**CRTAC1, Cartilage acidic protein 1 in Macaca mulatta [A0A1D5R323]**

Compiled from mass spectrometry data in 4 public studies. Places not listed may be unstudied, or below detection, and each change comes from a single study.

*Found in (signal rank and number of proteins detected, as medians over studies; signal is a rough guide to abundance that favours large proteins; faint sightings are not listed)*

* cerebrospinal fluid [rank 91 of 750 (1 study)]
* thyroid gland [rank 330 of 5000 (1 study)]
* lung [rank 1300 of 6200 (1 study)]
* frontal pole [rank 2000 of 6000 (1 study)]
* supramarginal gyrus [rank 2300 of 6200 (1 study)]
* aortic arch [rank 2100 of 4800 (1 study)]
* fallopian tube [rank 2700 of 6400 (1 study)]
* superior temporal gyrus [rank 2700 of 6000 (1 study)]
* hippocampus [rank 2900 of 5800 (1 study)]
* carotid artery [rank 2500 of 4500 (1 study)]
* hypothalamus [rank 3100 of 6100 (1 study)]
* femoral vein [rank 2300 of 3300 (1 study)]
* femoral artery [rank 2400 of 3500 (1 study)]
* uterus [rank 3100 of 4800 (1 study)]
* spleen [rank 3800 of 6400 (1 study)]
* skin of back [rank 3500 of 5300 (1 study)]
* adrenal gland [rank 4200 of 7100 (1 study)]
* kidney [rank 4100 of 5900 (1 study)]

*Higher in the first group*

* elderly (23-27 years) vs juvenile (3 years) [ovary of female rhesus macaques]: 4.6× (n=4)

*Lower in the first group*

* gestation day 110 vs day 85 [albumin-depleted amniotic fluid from pregnant rhesus macaques]: 1.4× (n=7)
* rejection ongoing vs surviving non-rejected graft [aqueous humor of rhesus macaques with porcine corneal xenografts]: 2.1× (n=5)